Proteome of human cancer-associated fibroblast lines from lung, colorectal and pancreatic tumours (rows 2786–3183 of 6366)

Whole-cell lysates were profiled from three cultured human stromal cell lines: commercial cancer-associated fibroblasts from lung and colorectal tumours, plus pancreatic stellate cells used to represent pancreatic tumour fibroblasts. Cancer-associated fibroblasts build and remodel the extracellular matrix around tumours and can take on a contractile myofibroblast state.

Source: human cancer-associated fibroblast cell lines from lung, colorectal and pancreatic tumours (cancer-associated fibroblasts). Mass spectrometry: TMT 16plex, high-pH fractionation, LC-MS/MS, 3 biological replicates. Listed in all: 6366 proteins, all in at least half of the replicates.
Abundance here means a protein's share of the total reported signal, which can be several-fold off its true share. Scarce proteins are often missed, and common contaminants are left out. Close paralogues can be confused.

- NR2F2, COUP transcription factor 2 [70 ppm]
- EXOSC2, Exosome complex component RRP4 [70 ppm]
- RRP1, Ribosomal RNA processing protein 1 homolog A [69 ppm]
- MME, Neprilysin [69 ppm]
- NAA35, N-alpha-acetyltransferase 35, NatC auxiliary subunit [69 ppm]
- ZNG1A, Zinc-regulated GTPase metalloprotein activator 1A [69 ppm]
- ADI1, Acireductone dioxygenase [69 ppm]
- MFN2, Mitofusin-2 [69 ppm]
- WTAP, Pre-mRNA-splicing regulator WTAP [69 ppm]
- TMEM33, Transmembrane protein 33 [69 ppm]
- BLMH, Bleomycin hydrolase [69 ppm]
- NDUFAF2, NADH dehydrogenase [ubiquinone] 1 alpha subcomplex assembly factor 2 [69 ppm]
- SPR, Sepiapterin reductase [69 ppm]
- MORC2, ATPase MORC2 [69 ppm]
- UQCRB, Cytochrome b-c1 complex subunit 7 [69 ppm]
- SLIRP, SRA stem-loop-interacting RNA-binding protein, mitochondrial [69 ppm]
- MT-ATP6, ATP synthase F(0) complex subunit a [69 ppm]
- MFN1, Mitofusin-1 [69 ppm]
- CASP2, Caspase-2 [69 ppm]
- BOD1L1, Biorientation of chromosomes in cell division protein 1-like 1 [69 ppm]
- RPP40, Ribonuclease P protein subunit p40 [69 ppm]
- MESD, LRP chaperone MESD [69 ppm]
- PSMB9, Proteasome subunit beta type-9 [69 ppm]
- DAPK1, Death-associated protein kinase 1 [69 ppm]
- UBASH3B, Ubiquitin-associated and SH3 domain-containing protein B [69 ppm]
- GABARAPL2, Gamma-aminobutyric acid receptor-associated protein-like 2 [69 ppm]
- SMAP2, Stromal membrane-associated protein 2 [69 ppm]
- SNRNP40, U5 small nuclear ribonucleoprotein 40 kDa protein [69 ppm]
- KIDINS220, Kinase D-interacting substrate of 220 kDa [69 ppm]
- DIMT1, Dimethyladenosine transferase [69 ppm]
- CLCC1, Chloride channel CLIC-like protein 1 [69 ppm]
- GNB4, Guanine nucleotide-binding protein subunit beta-4 [69 ppm]
- PPIL3, Peptidyl-prolyl cis-trans isomerase-like 3 [69 ppm]
- SFSWAP, Splicing factor, suppressor of white-apricot homolog [69 ppm]
- TRAPPC3, Trafficking protein particle complex subunit 3 [68 ppm]
- RETREG3, Reticulophagy regulator 3 [68 ppm]
- NDUFAF1, Complex I intermediate-associated protein 30, mitochondrial [68 ppm]
- NT5DC1, 5'-nucleotidase domain-containing protein 1 [68 ppm]
- MARCHF5, E3 ubiquitin-protein ligase MARCHF5 [68 ppm]
- LRRC57, Leucine-rich repeat-containing protein 57 [68 ppm]
- TMED4, Transmembrane emp24 domain-containing protein 4 [68 ppm]
- DCK, Deoxycytidine kinase [68 ppm]
- MBD2, Methyl-CpG-binding domain protein 2 [68 ppm]
- ADRM1, Proteasomal ubiquitin receptor ADRM1 [68 ppm]
- ARMC10, Armadillo repeat-containing protein 10 [68 ppm]
- DHPS, Deoxyhypusine synthase [68 ppm]
- ARF5, ADP-ribosylation factor 5 [68 ppm]
- ACSF2, Medium-chain acyl-CoA ligase ACSF2, mitochondrial [68 ppm]
- PLXNA1, Plexin-A1 [68 ppm]
- COX7A2, Cytochrome c oxidase subunit 7A2, mitochondrial [68 ppm]
- PNPO, Pyridoxine-5'-phosphate oxidase [68 ppm]
- TMED7, Transmembrane emp24 domain-containing protein 7 [68 ppm]
- RABGGTA, Geranylgeranyl transferase type-2 subunit alpha [68 ppm]
- TRMT112, Multifunctional methyltransferase subunit TRM112-like protein [68 ppm]
- STXBP2, Syntaxin-binding protein 2 [67 ppm]
- ANAPC7, Anaphase-promoting complex subunit 7 [67 ppm]
- SNX4, Sorting nexin-4 [67 ppm]
- VPS37A, Vacuolar protein sorting-associated protein 37A [67 ppm]
- COPS7A, COP9 signalosome complex subunit 7a [67 ppm]
- GALC, Galactocerebrosidase [67 ppm]
- WDFY1, WD repeat and FYVE domain-containing protein 1 [67 ppm]
- FBXO22, F-box only protein 22 [67 ppm]
- BICC1, Protein bicaudal C homolog 1 [67 ppm]
- RALB, Ras-related protein Ral-B [67 ppm]
- NPEPL1, Probable aminopeptidase NPEPL1 [67 ppm]
- RBBP6, E3 ubiquitin-protein ligase RBBP6 [67 ppm]
- DDX10, Probable ATP-dependent RNA helicase DDX10 [67 ppm]
- PI4KA, Phosphatidylinositol 4-kinase alpha [67 ppm]
- CHCHD2, Coiled-coil-helix-coiled-coil-helix domain-containing protein 2 [67 ppm]
- RIGI, Antiviral innate immune response receptor RIG-I [67 ppm]
- PIP4K2C, Phosphatidylinositol 5-phosphate 4-kinase type-2 gamma [67 ppm]
- VPS33B, Vacuolar protein sorting-associated protein 33B [67 ppm]
- DIAPH2, Protein diaphanous homolog 2 [67 ppm]
- UPF3B, Regulator of nonsense transcripts 3B [67 ppm]
- WIZ, Protein Wiz [66 ppm]
- EIF1, Eukaryotic translation initiation factor 1 [66 ppm]
- PLA2G4A, Cytosolic phospholipase A2 [66 ppm]
- SNAPIN, SNARE-associated protein Snapin [66 ppm]
- PTPN14, Tyrosine-protein phosphatase non-receptor type 14 [66 ppm]
- MRPS23, Small ribosomal subunit protein mS23 [66 ppm]
- GMPR2, GMP reductase 2 [66 ppm]
- MAGT1, Dolichyl-diphosphooligosaccharide--protein glycosyltransferase subunit MAGT1 [66 ppm]
- ANKMY2, Ankyrin repeat and MYND domain-containing protein 2 [66 ppm]
- GADD45GIP1, Large ribosomal subunit protein mL64 [66 ppm]
- BAZ1A, Bromodomain adjacent to zinc finger domain protein 1A [66 ppm]
- KIF3B, Kinesin-like protein KIF3B [66 ppm]
- LYAR, Cell growth-regulating nucleolar protein [66 ppm]
- EMC8, ER membrane protein complex subunit 8 [66 ppm]
- WDR77, Methylosome protein WDR77 [66 ppm]
- XRCC1, DNA repair protein XRCC1 [66 ppm]
- KIF14, Kinesin-like protein KIF14 [66 ppm]
- LOX, Protein-lysine 6-oxidase [66 ppm]
- UQCRQ, Cytochrome b-c1 complex subunit 8 [66 ppm]
- GXYLT1, Glucoside xylosyltransferase 1 [66 ppm]
- TXLNG, Gamma-taxilin [66 ppm]
- CTIF, CBP80/20-dependent translation initiation factor [66 ppm]
- NOB1, RNA-binding protein NOB1 [66 ppm]
- URB2, Unhealthy ribosome biogenesis protein 2 homolog [66 ppm]
- SNRPE, Small nuclear ribonucleoprotein E [66 ppm]
- PI4K2A, Phosphatidylinositol 4-kinase type 2-alpha [66 ppm]
- AAR2, Protein AAR2 homolog [66 ppm]
- DDX19A, ATP-dependent RNA helicase DDX19A [66 ppm]
- POLR2E, DNA-directed RNA polymerases I, II, and III subunit RPABC1 [66 ppm]
- NCOR2, Nuclear receptor corepressor 2 [65 ppm]
- IRGQ, Immunity-related GTPase family Q protein [65 ppm]
- POLR1E, DNA-directed RNA polymerase I subunit RPA49 [65 ppm]
- SACS, Sacsin [65 ppm]
- PDXK, Pyridoxal kinase [65 ppm]
- HELLS, Lymphoid-specific helicase [65 ppm]
- KIF15, Kinesin-like protein KIF15 [65 ppm]
- TUBB4A, Tubulin beta-4A chain [65 ppm]
- KNTC1, Kinetochore-associated protein 1 [65 ppm]
- CLPTM1L, Lipid scramblase CLPTM1L [65 ppm]
- FAM83H, Protein FAM83H [65 ppm]
- WASH2P, WAS protein family homolog 2 [65 ppm]
- SPAG7, Sperm-associated antigen 7 [65 ppm]
- DCTN4, Dynactin subunit 4 [65 ppm]
- ARPIN, Arpin [65 ppm]
- SLC33A1, Acetyl-coenzyme A transporter 1 [65 ppm]
- MYO10, Unconventional myosin-X [65 ppm]
- SMARCA1, SWI/SNF-related matrix-associated actin-dependent regulator of chromatin subfamily A member 1 [65 ppm]
- CASP7, Caspase-7 [65 ppm]
- RFC4, Replication factor C subunit 4 [65 ppm]
- ANKHD1, Ankyrin repeat and KH domain-containing protein 1 [65 ppm]
- CTSZ, Cathepsin Z [65 ppm]
- SF3B5, Splicing factor 3B subunit 5 [65 ppm]
- COG2, Conserved oligomeric Golgi complex subunit 2 [65 ppm]
- RPP30, Ribonuclease P protein subunit p30 [65 ppm]
- WBP4, WW domain-binding protein 4 [65 ppm]
- FASTKD2, FAST kinase domain-containing protein 2, mitochondrial [65 ppm]
- ELP2, Elongator complex protein 2 [65 ppm]
- SELENOS, Selenoprotein S [65 ppm]
- CC2D1A, Coiled-coil and C2 domain-containing protein 1A [64 ppm]
- KIF2A, Kinesin-like protein KIF2A [64 ppm]
- PRC1, Protein regulator of cytokinesis 1 [64 ppm]
- ZC3H7B, Zinc finger CCCH domain-containing protein 7B [64 ppm]
- ATAD2, ATPase family AAA domain-containing protein 2 [64 ppm]
- ERGIC2, Endoplasmic reticulum-Golgi intermediate compartment protein 2 [64 ppm]
- HDHD2, Haloacid dehalogenase-like hydrolase domain-containing protein 2 [64 ppm]
- TOR4A, Torsin-4A [64 ppm]
- SRFBP1, Serum response factor-binding protein 1 [64 ppm]
- MRPL24, Large ribosomal subunit protein uL24m [64 ppm]
- GOLM1, Golgi membrane protein 1 [64 ppm]
- TSFM, Elongation factor Ts, mitochondrial [64 ppm]
- YTHDC2, 3'-5' RNA helicase YTHDC2 [64 ppm]
- TMX2, Thioredoxin-related transmembrane protein 2 [64 ppm]
- EMC4, ER membrane protein complex subunit 4 [64 ppm]
- JPT2, Jupiter microtubule associated homolog 2 [64 ppm]
- AKT1S1, Proline-rich AKT1 substrate 1 [64 ppm]
- RPF2, Ribosome production factor 2 homolog [64 ppm]
- PSD3, PH and SEC7 domain-containing protein 3 [64 ppm]
- OTUD4, OTU domain-containing protein 4 [64 ppm]
- DPP4, Dipeptidyl peptidase 4 [64 ppm]
- NFYA, Nuclear transcription factor Y subunit alpha [64 ppm]
- SNRPD3, Small nuclear ribonucleoprotein Sm D3 [64 ppm]
- DDX52, Probable ATP-dependent RNA helicase DDX52 [64 ppm]
- PRKAA1, 5'-AMP-activated protein kinase catalytic subunit alpha-1 [63 ppm]
- MCM3AP, Germinal-center associated nuclear protein [63 ppm]
- SAFB, Scaffold attachment factor B1 [63 ppm]
- PSMG2, Proteasome assembly chaperone 2 [63 ppm]
- UAP1L1, UDP-N-acetylhexosamine pyrophosphorylase-like protein 1 [63 ppm]
- ZRSR2, U2 small nuclear ribonucleoprotein auxiliary factor 35 kDa subunit-related protein 2 [63 ppm]
- PELO, Protein pelota homolog [63 ppm]
- PPP2CA, Serine/threonine-protein phosphatase 2A catalytic subunit alpha isoform [63 ppm]
- GGPS1, Geranylgeranyl pyrophosphate synthase [63 ppm]
- MYCBP, c-Myc-binding protein [63 ppm]
- CRADD, Death domain-containing protein CRADD [63 ppm]
- H2AX, Histone H2AX [63 ppm]
- PTRHD1, Putative peptidyl-tRNA hydrolase PTRHD1 [63 ppm]
- GFM2, Ribosome-releasing factor 2, mitochondrial [63 ppm]
- SLC27A4, Long-chain fatty acid transport protein 4 [63 ppm]
- RPA3, Replication protein A 14 kDa subunit [63 ppm]
- CCDC43, Coiled-coil domain-containing protein 43 [63 ppm]
- B3GLCT, Beta-1,3-glucosyltransferase [63 ppm]
- NUDT16, U8 snoRNA-decapping enzyme [63 ppm]
- INA, Alpha-internexin [63 ppm]
- WIPF2, WAS/WASL-interacting protein family member 2 [63 ppm]
- PCID2, PCI domain-containing protein 2 [63 ppm]
- KIF5A, Kinesin heavy chain isoform 5A [63 ppm]
- FOXK1, Forkhead box protein K1 [63 ppm]
- VAC14, Protein VAC14 homolog [63 ppm]
- VTI1A, Vesicle transport through interaction with t-SNAREs homolog 1A [63 ppm]
- CTBP1, C-terminal-binding protein 1 [63 ppm]
- TRIM16, Tripartite motif-containing protein 16 [63 ppm]
- RRM2B, Ribonucleoside-diphosphate reductase subunit M2 B [63 ppm]
- RRAGA, Ras-related GTP-binding protein A [63 ppm]
- EXT2, Exostosin-2 [63 ppm]
- MRPL27, Large ribosomal subunit protein bL27m [63 ppm]
- EIF2B4, Translation initiation factor eIF2B subunit delta [63 ppm]
- PKN1, Serine/threonine-protein kinase N1 [62 ppm]
- SMPD1, Sphingomyelin phosphodiesterase [62 ppm]
- POGZ, Pogo transposable element with ZNF domain [62 ppm]
- MED12, Mediator of RNA polymerase II transcription subunit 12 [62 ppm]
- MRPS35, Small ribosomal subunit protein mS35 [62 ppm]
- SLC44A2, Choline transporter-like protein 2 [62 ppm]
- CYRIB, CYFIP-related Rac1 interactor B [62 ppm]
- MRPL14, Large ribosomal subunit protein uL14m [62 ppm]
- LZTFL1, Leucine zipper transcription factor-like protein 1 [62 ppm]
- URI1, Unconventional prefoldin RPB5 interactor 1 [62 ppm]
- ANKRD28, Serine/threonine-protein phosphatase 6 regulatory ankyrin repeat subunit A [62 ppm]
- PIH1D1, PIH1 domain-containing protein 1 [62 ppm]
- KATNAL1, Katanin p60 ATPase-containing subunit A-like 1 [62 ppm]
- INTS5, Integrator complex subunit 5 [62 ppm]
- GCC1, GRIP and coiled-coil domain-containing protein 1 [62 ppm]
- USP13, Ubiquitin carboxyl-terminal hydrolase 13 [62 ppm]
- ASH2L, Set1/Ash2 histone methyltransferase complex subunit ASH2 [62 ppm]
- RBBP4, Histone-binding protein RBBP4 [62 ppm]
- KIF3A, Kinesin-like protein KIF3A [62 ppm]
- FN3KRP, Ketosamine-3-kinase [62 ppm]
- CSTB, Cystatin-B [62 ppm]
- BECN1, Beclin-1 [62 ppm]
- SUMO1, Small ubiquitin-related modifier 1 [62 ppm]
- IRF2BPL, Probable E3 ubiquitin-protein ligase IRF2BPL [62 ppm]
- PARP10, Protein mono-ADP-ribosyltransferase PARP10 [61 ppm]
- EGLN1, Egl nine homolog 1 [61 ppm]
- AAAS, Aladin [61 ppm]
- CBX1, Chromobox protein homolog 1 [61 ppm]
- HCCS, Holocytochrome c-type synthase [61 ppm]
- FADS3, Fatty acid desaturase 3 [61 ppm]
- EFR3A, Protein EFR3 homolog A [61 ppm]
- LDLR, Low-density lipoprotein receptor [61 ppm]
- GNPDA1, Glucosamine-6-phosphate deaminase 1 [61 ppm]
- MRPS25, Small ribosomal subunit protein mS25 [61 ppm]
- TTC27, Tetratricopeptide repeat protein 27 [61 ppm]
- NTPCR, Cancer-related nucleoside-triphosphatase [61 ppm]
- ANP32E, Acidic leucine-rich nuclear phosphoprotein 32 family member E [61 ppm]
- RAB8A, Ras-related protein Rab-8A [61 ppm]
- NDUFB7, NADH dehydrogenase [ubiquinone] 1 beta subcomplex subunit 7 [61 ppm]
- URB1, Nucleolar pre-ribosomal-associated protein 1 [61 ppm]
- DAZAP1, DAZ-associated protein 1 [61 ppm]
- TMEM263, Transmembrane protein 263 [61 ppm]
- TUFT1, Tuftelin [61 ppm]
- NOL9, Polynucleotide 5'-hydroxyl-kinase NOL9 [61 ppm]
- PITPNC1, Cytoplasmic phosphatidylinositol transfer protein 1 [61 ppm]
- B3GALT6, Beta-1,3-galactosyltransferase 6 [61 ppm]
- RABGGTB, Geranylgeranyl transferase type-2 subunit beta [61 ppm]
- SNX27, Sorting nexin-27 [61 ppm]
- SNRPB2, U2 small nuclear ribonucleoprotein B'' [61 ppm]
- DNAJA3, DnaJ homolog subfamily A member 3, mitochondrial [61 ppm]
- DIABLO, Diablo IAP-binding mitochondrial protein [61 ppm]
- EP400, E1A-binding protein p400 [61 ppm]
- WDR33, pre-mRNA 3' end processing protein WDR33 [61 ppm]
- WDR70, WD repeat-containing protein 70 [61 ppm]
- LAS1L, Ribosomal biogenesis protein LAS1L [61 ppm]
- FBXO7, F-box only protein 7 [61 ppm]
- USP4, Ubiquitin carboxyl-terminal hydrolase 4 [61 ppm]
- EXOSC5, Exosome complex component RRP46 [60 ppm]
- PDPK1, 3-phosphoinositide-dependent protein kinase 1 [60 ppm]
- MAP2K4, Dual specificity mitogen-activated protein kinase kinase 4 [60 ppm]
- OGFOD1, Prolyl 3-hydroxylase OGFOD1 [60 ppm]
- RHOG, Rho-related GTP-binding protein RhoG [60 ppm]
- GNAQ, Guanine nucleotide-binding protein G(q) subunit alpha [60 ppm]
- WDR5, WD repeat-containing protein 5 [60 ppm]
- AKAP11, A-kinase anchor protein 11 [60 ppm]
- BUD31, Protein BUD31 homolog [60 ppm]
- PGAM5, Serine/threonine-protein phosphatase PGAM5, mitochondrial [60 ppm]
- TRIM56, E3 ubiquitin-protein ligase TRIM56 [60 ppm]
- CPSF6, Cleavage and polyadenylation specificity factor subunit 6 [60 ppm]
- NEU1, Sialidase-1 [60 ppm]
- MARCKSL1, MARCKS-related protein [60 ppm]
- DGLUCY, D-glutamate cyclase, mitochondrial [60 ppm]
- ADA, Adenosine deaminase [60 ppm]
- CALCOCO1, Calcium-binding and coiled-coil domain-containing protein 1 [60 ppm]
- AHCYL2, Adenosylhomocysteinase 3 [60 ppm]
- LPCAT2, Lysophosphatidylcholine acyltransferase 2 [60 ppm]
- NUBP1, Cytosolic Fe-S cluster assembly factor NUBP1 [60 ppm]
- PRKACB, cAMP-dependent protein kinase catalytic subunit beta [60 ppm]
- MAVS, Mitochondrial antiviral-signaling protein [60 ppm]
- RABGAP1L, Rab GTPase-activating protein 1-like [60 ppm]
- OSBPL11, Oxysterol-binding protein-related protein 11 [60 ppm]
- IPO11, Importin-11 [60 ppm]
- SEMA7A, Semaphorin-7A [60 ppm]
- UFC1, Ubiquitin-fold modifier-conjugating enzyme 1 [60 ppm]
- FTSJ1, tRNA (cytidine(32)/guanosine(34)-2'-O)-methyltransferase [60 ppm]
- DHFR, Dihydrofolate reductase [60 ppm]
- VTA1, Vacuolar protein sorting-associated protein VTA1 homolog [59 ppm]
- ABCA1, Phospholipid-transporting ATPase ABCA1 [59 ppm]
- ATAD3B, ATPase family AAA domain-containing protein 3B [59 ppm]
- ERGIC3, Endoplasmic reticulum-Golgi intermediate compartment protein 3 [59 ppm]
- CYB5B, Cytochrome b5 type B [59 ppm]
- ZWILCH, Protein zwilch homolog [59 ppm]
- TPRKB, EKC/KEOPS complex subunit TPRKB [59 ppm]
- PPIL4, Peptidyl-prolyl cis-trans isomerase-like 4 [59 ppm]
- OSGEP, tRNA N6-adenosine threonylcarbamoyltransferase [59 ppm]
- HIF1AN, Hypoxia-inducible factor 1-alpha inhibitor [59 ppm]
- TARS2, Threonine--tRNA ligase, mitochondrial [59 ppm]
- MBTPS1, Membrane-bound transcription factor site-1 protease [59 ppm]
- SEH1L, Nucleoporin SEH1 [59 ppm]
- TACC1, Transforming acidic coiled-coil-containing protein 1 [59 ppm]
- SF3B4, Splicing factor 3B subunit 4 [59 ppm]
- TBC1D10A, TBC1 domain family member 10A [59 ppm]
- SOAT1, Sterol O-acyltransferase 1 [59 ppm]
- MAP1LC3B, Microtubule-associated protein 1 light chain 3 beta [59 ppm]
- MRPS6, Small ribosomal subunit protein bS6m [59 ppm]
- CNTNAP1, Contactin-associated protein 1 [59 ppm]
- SRPK1, SRSF protein kinase 1 [59 ppm]
- CNOT9, CCR4-NOT transcription complex subunit 9 [59 ppm]
- HAT1, Histone acetyltransferase type B catalytic subunit [59 ppm]
- MGST3, Glutathione S-transferase 3, mitochondrial [59 ppm]
- ATP11C, Phospholipid-transporting ATPase IG [59 ppm]
- ANP32A, Acidic leucine-rich nuclear phosphoprotein 32 family member A [59 ppm]
- YIPF4, Protein YIPF4 [59 ppm]
- GPT2, Alanine aminotransferase 2 [58 ppm]
- LUC7L3, Luc7-like protein 3 [58 ppm]
- FOCAD, Focadhesin [58 ppm]
- PPP1R21, Protein phosphatase 1 regulatory subunit 21 [58 ppm]
- TRIM5, Tripartite motif-containing protein 5 [58 ppm]
- IDH3G, Isocitrate dehydrogenase [NAD] subunit gamma, mitochondrial [58 ppm]
- CDK6, Cyclin-dependent kinase 6 [58 ppm]
- SRCAP, Helicase SRCAP [58 ppm]
- FAM91A1, Protein FAM91A1 [58 ppm]
- STBD1, Starch-binding domain-containing protein 1 [58 ppm]
- CORO1A, Coronin-1A [58 ppm]
- RANBP3, Ran-binding protein 3 [58 ppm]
- AMPD3, AMP deaminase 3 [58 ppm]
- TBC1D4, TBC1 domain family member 4 [58 ppm]
- JMJD6, Bifunctional arginine demethylase and lysyl-hydroxylase JMJD6 [58 ppm]
- MYCBP2, E3 ubiquitin-protein ligase MYCBP2 [58 ppm]
- VPS35L, VPS35 endosomal protein-sorting factor-like [58 ppm]
- RNASET2, Ribonuclease T2 [58 ppm]
- NOL11, Nucleolar protein 11 [58 ppm]
- RDH13, Retinol dehydrogenase 13 [58 ppm]
- TUSC3, Dolichyl-diphosphooligosaccharide--protein glycosyltransferase subunit TUSC3 [57 ppm]
- OPLAH, 5-oxoprolinase [57 ppm]
- POGLUT2, Protein O-glucosyltransferase 2 [57 ppm]
- GIT2, ARF GTPase-activating protein GIT2 [57 ppm]
- TIAL1, Nucleolysin TIAR [57 ppm]
- SRPK2, SRSF protein kinase 2 [57 ppm]
- DSG2, Desmoglein-2 [57 ppm]
- NDUFS6, NADH dehydrogenase [ubiquinone] iron-sulfur protein 6, mitochondrial [57 ppm]
- NKRF, NF-kappa-B-repressing factor [57 ppm]
- UCK2, Uridine-cytidine kinase 2 [57 ppm]
- SLC12A2, Solute carrier family 12 member 2 [57 ppm]
- SDAD1, Protein SDA1 homolog [57 ppm]
- PPP1R12C, Protein phosphatase 1 regulatory subunit 12C [57 ppm]
- MED4, Mediator of RNA polymerase II transcription subunit 4 [57 ppm]
- GNPAT, Dihydroxyacetone phosphate acyltransferase [57 ppm]
- TMEM119, Transmembrane protein 119 [57 ppm]
- MRPL43, Large ribosomal subunit protein mL43 [57 ppm]
- THADA, tRNA (32-2'-O)-methyltransferase regulator THADA [57 ppm]
- DPH5, Diphthine methyl ester synthase [57 ppm]
- TIGAR, Fructose-2,6-bisphosphatase TIGAR [57 ppm]
- CBL, E3 ubiquitin-protein ligase CBL [57 ppm]
- EPB41L5, Band 4.1-like protein 5 [57 ppm]
- MEST, Mesoderm-specific transcript homolog protein [57 ppm]
- SEPTIN8, Septin-8 [57 ppm]
- NMI, N-myc-interactor [57 ppm]
- INTS3, Integrator complex subunit 3 [57 ppm]
- MPHOSPH6, M-phase phosphoprotein 6 [57 ppm]
- TFAM, Transcription factor A, mitochondrial [57 ppm]
- GOLGA1, Golgin subfamily A member 1 [57 ppm]
- ANKRD17, Ankyrin repeat domain-containing protein 17 [57 ppm]
- ARMH3, Armadillo-like helical domain-containing protein 3 [56 ppm]
- BCL2L1, Bcl-2-like protein 1 [56 ppm]
- TRIM26, Tripartite motif-containing protein 26 [56 ppm]
- QDPR, Dihydropteridine reductase [56 ppm]
- MRPL55, Large ribosomal subunit protein mL55 [56 ppm]
- CHD3, Chromodomain-helicase-DNA-binding protein 3 [56 ppm]
- DDB2, DNA damage-binding protein 2 [56 ppm]
- DUS2, tRNA-dihydrouridine(20) synthase [NAD(P)+]-like [56 ppm]
- UBQLN4, Ubiquilin-4 [56 ppm]
- WRAP73, WD repeat-containing protein WRAP73 [56 ppm]
- MPG, DNA-3-methyladenine glycosylase [56 ppm]
- GTF2A1, Transcription initiation factor IIA subunit 1 [56 ppm]
- UBP1, Upstream-binding protein 1 [56 ppm]
- HS2ST1, Heparan sulfate 2-O-sulfotransferase 1 [56 ppm]
- RAB34, Ras-related protein Rab-34 [56 ppm]
- PCIF1, mRNA (2'-O-methyladenosine-N(6)-)-methyltransferase [56 ppm]
- TCP11L1, T-complex protein 11-like protein 1 [56 ppm]
- MTX2, Metaxin-2 [56 ppm]
- TAPBPL, Tapasin-related protein [56 ppm]
- KIF13B, Kinesin-like protein KIF13B [56 ppm]
- RER1, Protein RER1 [56 ppm]
- AKAP8L, A-kinase anchor protein 8-like [56 ppm]
- CHMP4A, Charged multivesicular body protein 4a [56 ppm]
- KPNA1, Importin subunit alpha-5 [56 ppm]
- CCNY, Cyclin-Y [56 ppm]
- CCS, Copper chaperone for superoxide dismutase [56 ppm]
- BABAM2, BRISC and BRCA1-A complex member 2 [56 ppm]
- EXOSC8, Exosome complex component RRP43 [56 ppm]
- ACTB, Actin, cytoplasmic 1 [56 ppm]
- BRD7, Bromodomain-containing protein 7 [56 ppm]
- MCEE, Methylmalonyl-CoA epimerase, mitochondrial [56 ppm]
- HDAC1, Histone deacetylase 1 [56 ppm]
- NSUN5, 28S rRNA (cytosine-C(5))-methyltransferase [56 ppm]
- TMEM165, Putative divalent cation/proton antiporter TMEM165 [56 ppm]
- WNK1, Serine/threonine-protein kinase WNK1 [55 ppm]
- NDUFB4, NADH dehydrogenase [ubiquinone] 1 beta subcomplex subunit 4 [55 ppm]
- LRCH1, Leucine-rich repeat and calponin homology domain-containing protein 1 [55 ppm]
- MFSD10, Major facilitator superfamily domain-containing protein 10 [55 ppm]
- QRICH1, Transcriptional regulator QRICH1 [55 ppm]
- ACSS2, Acetyl-coenzyme A synthetase, cytoplasmic [55 ppm]
- ARHGEF18, Rho guanine nucleotide exchange factor 18 [55 ppm]
- HEXIM1, Protein HEXIM1 [55 ppm]
- CD81, CD81 antigen [55 ppm]
- EXOG, Nuclease EXOG, mitochondrial [55 ppm]
- DDX39A, ATP-dependent RNA helicase DDX39A [55 ppm]
- PQBP1, Polyglutamine-binding protein 1 [55 ppm]